# PC O-38:0

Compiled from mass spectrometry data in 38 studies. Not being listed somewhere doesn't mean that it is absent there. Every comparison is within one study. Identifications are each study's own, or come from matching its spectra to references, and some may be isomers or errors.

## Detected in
- blood serum (Homo sapiens): 4 studies
- cerebral cortex (Mus musculus): 4 studies
- liver (Mus musculus): 4 studies
- blood serum (Mus musculus): 3 studies
- blood serum (Rattus norvegicus): 3 studies
- basal ganglia (Mus musculus): 2 studies
- cerebellum (Mus musculus): 2 studies
- hippocampus (Mus musculus): 2 studies
- hypothalamus (Mus musculus): 2 studies
- medulla (Mus musculus): 2 studies
- midbrain (Mus musculus): 2 studies
- olfactory bulb (Mus musculus): 2 studies
- pons (Mus musculus): 2 studies
- thalamus (Mus musculus): 2 studies
- blood plasma (Mus musculus): 2 studies
- heart (Mus musculus): 2 studies
- blood serum (Bos taurus): 1 study
- HEK293 cells (Homo sapiens): 1 study
- urine (Homo sapiens): 1 study
- BT-549 cells (Homo sapiens): 1 study
- melanoma xenograft tumor (Homo sapiens with Mus musculus): 1 study
- esophagus (Homo sapiens): 1 study
- 22Rv1 cells (Homo sapiens): 1 study
- induced pluripotent stem cells (Homo sapiens): 1 study
- pluripotent stem cells (Homo sapiens): 1 study
- definitive endoderm (Homo sapiens): 1 study
- anterior foregut endoderm (Homo sapiens): 1 study
- lung progenitor cells (Homo sapiens): 1 study
- brain organoids (Homo sapiens): 1 study
- A375 cells (Homo sapiens): 1 study
- blood plasma (Homo sapiens): 1 study
- feces (Homo sapiens): 1 study
- MIA PaCa-2 cells (Homo sapiens): 1 study
- blood (Homo sapiens): 1 study
- C2C12 cells (Mus musculus): 1 study
- adrenal gland (Mus musculus): 1 study
- small intestine (Mus musculus): 1 study
- epididymal adipose tissue (Mus musculus): 1 study
- skeletal muscle (Mus musculus): 1 study
- cortical neurons (Mus musculus): 1 study
- brain (Mus musculus): 1 study
- spinal cord (Mus musculus): 1 study
- lung (Mus musculus): 1 study
- blood plasma (Rattus norvegicus): 1 study
- liver (Rattus norvegicus): 1 study

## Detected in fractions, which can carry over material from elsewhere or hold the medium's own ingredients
- endometrial mesenchymal stem cells, culture medium (Homo sapiens): 1 study
- skeletal muscle, mitochondria (Mus musculus): 1 study

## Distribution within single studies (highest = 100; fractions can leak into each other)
- Mus musculus: medulla 100, thalamus 94, pons 92, hypothalamus 87, down to hippocampus 32

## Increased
- long-chain triglyceride ketogenic diet vs control diet, in plasma of mice bearing WM3311 human melanoma xenografts: 1.7× (n=10)
- LCT-MCT ketogenic diet vs control diet, in plasma of mice bearing WM3311 human melanoma xenografts: 1.7× (n=10)
- PTEN and TP53 knockout vs wild type, both 4 months old, in human iPSC-derived brain organoids: 1.5× (n=5)

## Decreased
- ACSL1 siRNA vs non-targeting siRNA, both with vehicle, in human BT-549 breast cancer cells: 1.6× (n=3)
- aged (112 weeks) vs young (8 weeks), in cerebral cortex of male C57BL/6J mice: 2.3× (n=5)